## Tec (Tyrosine-protein kinase Tec), Mus musculus

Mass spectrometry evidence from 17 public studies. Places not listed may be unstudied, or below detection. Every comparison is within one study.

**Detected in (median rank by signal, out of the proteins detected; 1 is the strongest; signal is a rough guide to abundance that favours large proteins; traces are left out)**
  C2C12 cells; #2900 of 7200 (1 study)
  blood basophils; #2300 of 3700 (1 study)
  bone marrow-derived macrophages; #4400 of 8000 (2 studies, 4000 to 4700)
  IMG microglial cells; #4400 of 7700 (2 studies, 3900 to 4900)
  bone marrow inflammatory monocytes; #4100 of 6700 (1 study)
  spinal cord macrophages; #4600 of 8400 (1 study)
  B cells; #4000 of 6000 (1 study)
  CD8+ T cells; #4800 of 7700 (1 study)
  Th2 cells; #4900 of 7100 (1 study)
  microglia; #5400 of 8500 (2 studies, 4600 to 6200)
  BV-2 cells; #5400 of 8100 (1 study)
  colon epithelial cells; #5400 of 7700 (1 study)

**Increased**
  TLR9 ligand added vs none, in wild-type B cells stimulated with anti-IgM and anti-CD40, in splenic CD23+ B cells from mice, purified and stimulated in vitro: 1.5x (n=4)
  TLR9 ligand added vs none, in Rock1 knockout B cells stimulated with anti-IgM and anti-CD40, in splenic CD23+ B cells from mice, purified and stimulated in vitro: 1.5x (n=4)

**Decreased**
  LPS + IL-4 stimulation vs naive, in primary B cells from mouse lymph nodes, activated in culture: 4.3x (n=3)
  activated vs naive, in primary B cells from mouse lymph nodes: 8.4x (n=3)
  LPS and IL-4 (24 h) vs naive, in CD19+ B cells sorted from lymph nodes of adult C57BL/6 mice: 3.6x (n=3)
  anti-CD40 + IL-4 (40 h) vs naive, in B cells purified from lymph nodes of adult C57BL/6 mice: 2.3x (n=3)
  anti-IgM (40 h) vs naive, in B cells purified from lymph nodes of adult C57BL/6 mice: 17x (n=3)
  anti-IgM + anti-CD40 (40 h) vs naive, in B cells purified from lymph nodes of adult C57BL/6 mice: 18x (n=3)
  anti-IgM + anti-CD40 + IL-4 (40 h) vs naive, in B cells purified from lymph nodes of adult C57BL/6 mice: 11x (n=3)
  anti-IgM + IL-4 (40 h) vs naive, in B cells purified from lymph nodes of adult C57BL/6 mice: 12x (n=3)
  LPS (24 h) vs untreated, in wild type cells, in immortalized adult-derived mouse microglial (IMG) cells: 2.2x (n=3)
  LPS (24 h) vs untreated, in Kdm5b knockout cells, in immortalized adult-derived mouse microglial (IMG) cells: 2.2x (n=3)

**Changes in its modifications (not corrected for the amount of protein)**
  Y205 phosphotyrosine (P24604): Fgfr2 lacking exon 18 vs full-length Fgfr2, in mouse NMuMG mammary epithelial cells stably expressing the indicated construct: 2x lower (n=3)
  Y518 phosphorylation (P24604): JAK2 V617F vs wild-type JAK2, both untreated, in mouse Ba/F3 pro-B cells expressing JAK2: quantified only in WT untreated (n=4)
  Y518 phosphotyrosine (P24604): Fgfr2 lacking exon 18 vs full-length Fgfr2, in mouse NMuMG mammary epithelial cells stably expressing the indicated construct: quantified only in Fgfr2-FL (n=3)